TUBA4A, Tubulin alpha chain in Cavia porcellus

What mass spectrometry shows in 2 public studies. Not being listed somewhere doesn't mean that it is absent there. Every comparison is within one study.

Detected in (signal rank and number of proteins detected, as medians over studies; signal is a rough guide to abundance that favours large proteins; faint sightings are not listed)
• retina: #1200 of 6600 (1 study)
• cochlea: #840 of 1300 (1 study)
• sclera: #2400 of 6100 (1 study)
• choroid: #2700 of 6700 (1 study)